# mutS, DNA mismatch repair protein MutS, Escherichia coli [P23909]

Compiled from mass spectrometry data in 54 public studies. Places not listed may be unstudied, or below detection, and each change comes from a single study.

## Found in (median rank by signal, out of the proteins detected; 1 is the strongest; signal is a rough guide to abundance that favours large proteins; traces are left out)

- cultured cells (Escherichia coli with Escherichia virus T7); #470 of 2700 (1 study)
- cultured cells; #870 of 1900 (46 studies, middle half 660 to 970)
- cultured cells (Escherichia coli with Piromyces finnis); #930 of 1600 (1 study)
- cultured cells (Escherichia coli with Escherichia phage hildybeyeler); #1200 of 2400 (1 study)
- biofilm; #1200 of 2100 (2 studies, 1000 to 1400)
- biofilm (Proteus mirabilis with Escherichia coli); #2100 of 5300 (1 study)
- biofilm (Proteus mirabilis with Escherichia coli with Enterococcus faecalis); #2500 of 5700 (1 study)
- SNU-C5 cells (Homo sapiens with Escherichia coli); #6000 of 9100 (1 study)

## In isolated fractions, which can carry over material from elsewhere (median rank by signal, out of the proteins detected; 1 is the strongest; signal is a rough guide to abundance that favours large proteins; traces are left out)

- cultured cells, membrane vesicles; #230 of 1500 (1 study)
- cultured cells, membrane vesicles, gradient fraction 10; #210 of 1100 (1 study)
- cultured cells, membrane vesicles, gradient fraction 8; #280 of 2000 (1 study)
- cultured cells, membrane vesicles, gradient fraction 7; #340 of 2000 (1 study)
- cultured cells, membrane vesicles, gradient fraction 11; #370 of 1900 (1 study)
- cultured cells, protein aggregates; #430 of 2400 (1 study)
- cultured cells, membranes; #400 of 2000 (1 study)
- cultured cells, membrane vesicles, gradient fraction 6; #420 of 2000 (1 study)
- cultured cells, inclusion bodies; #340 of 1100 (1 study)
- cultured cells, membrane vesicles, gradient fraction 5; #500 of 2000 (1 study)
- cultured cells, membrane vesicles, gradient fraction 3; #450 of 1600 (1 study)
- cultured cells, membrane vesicles, gradient fraction 4; #540 of 2000 (1 study)

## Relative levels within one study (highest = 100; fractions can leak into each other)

- fractions of cultured cells: membrane vesicles, gradient fraction 8 100, membrane vesicles 98, membrane vesicles, gradient fraction 7 80, membrane vesicles, gradient fraction 10 79, down to membrane vesicles, gradient fraction 5 57

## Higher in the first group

- 90 min outgrowth vs stationary phase (0 min) [Escherichia coli K-12 cells growing in LB]: 1.9-fold (n=2)
- hfq deletion vs wild type [Escherichia coli K-12 MG1655 cells grown in Gutnick minimal medium and nitrogen-starved for 24 h]: 4.5-fold (n=3)
- nitroxoline-resistant mutant M10 vs wild type [Escherichia coli ATCC 25922 grown to early stationary phase in Mueller-Hinton broth]: 1.6-fold (n=4)
- evolved K4Me2 vs K4e parental strain [engineered formatotrophic Escherichia coli K4 strains]: quantified only in K4Me2 (n=3)

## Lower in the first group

- editing-deficient IleRS vs wild-type IleRS, both with clpB deletion and norvaline added [Escherichia coli K-12 cells]: 1.6-fold (n=4)
- periplasmic hGH production (OmpA signal peptide) vs empty vector [Escherichia coli W3110 Δrha cells carrying a rhamnose-inducible expression vector, grown in LB]: 1.7-fold (n=3)
- early stationary phase vs exponential phase [Escherichia coli K-12 DH5α cells grown in M9LB medium]: 1.3-fold (n=3)